# Serum metabolites of mice colonized with human stool, negative-ion LC-MS

Mice were colonized with human gut microbes by inoculation with human stool, and serum was prepared from facial-vein blood taken just before euthanasia. Small molecules were measured by reversed-phase liquid chromatography–mass spectrometry in negative ion mode, which favours acids such as organic and fatty acids. The gut microbiota contributes many compounds that reach the blood, so such mice are used to study how human microbes shape host metabolism.

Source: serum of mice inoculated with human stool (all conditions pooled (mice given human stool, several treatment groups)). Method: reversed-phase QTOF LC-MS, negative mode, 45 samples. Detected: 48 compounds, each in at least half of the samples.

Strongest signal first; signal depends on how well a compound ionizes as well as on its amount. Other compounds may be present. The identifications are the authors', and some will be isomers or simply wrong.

| Molecule | Found in |
| --- | --- |
| Uric acid | 45/45 |
| Elaidic acid | 45/45 |
| Citric acid | 45/45 |
| Linoleic acid | 45/45 |
| Tryptophan | 44/45 |
| Stearic acid | 45/45 |
| Pyruvic acid | 45/45 |
| 4-Methyl-2-oxopentanoic acid | 45/45 |
| Palmitoleic acid | 45/45 |
| Malic acid | 44/45 |
| Uridine | 45/45 |
| Ascorbic acid | 45/45 |
| Pantothenic acid | 45/45 |
| Itaconic acid | 45/45 |
| Tyrosine | 45/45 |
| Succinic acid | 45/45 |
| 5-Oxoproline | 40/45 |
| Aconitic acid | 45/45 |
| Myristic acid | 45/45 |
| Xanthine | 40/45 |
| Thymidine | 45/45 |
| Arachidic acid | 45/45 |
| Leucine | 45/45 |
| 3-Hydroxy-3-methylglutaric acid | 45/45 |
| O-Acetylserine | 40/45 |
| Retinoic acid | 43/45 |
| Phenylacetic acid | 44/45 |
| N-Acetyltryptophan | 45/45 |
| Corticosterone | 45/45 |
| Hippuric acid | 45/45 |
| Isoleucine | 45/45 |
| N-Acetylmethionine | 45/45 |
| N-Acetylalanine | 44/45 |
| Xanthosine | 45/45 |
| Valine | 40/45 |
| Citramalic acid | 45/45 |
| Raffinose | 44/45 |
| Indole-3-acetic acid | 45/45 |
| N-Acetylleucine | 45/45 |
| Adipic acid | 39/45 |
| Stachyose | 45/45 |
| 4-Pyridoxic acid | 45/45 |
| N-Acetylglycine | 28/45 |
| Riboflavin | 44/45 |
| Glucuronic acid | 26/45 |
| N-Acetylasparagine | 23/45 |
| S-Adenosylhomocysteine | 32/45 |
| Methionine | 24/45 |

Uric acid, long-chain fatty acids such as linoleic and stearic acid, and citric-acid-cycle intermediates like citrate and malate lead the list, as expected for serum anions. Hippuric acid, phenylacetic acid and indole-3-acetic acid are largely products of gut bacteria or of host conjugation of bacterial metabolites. Raffinose and stachyose are plant sugars that most likely come from the diet.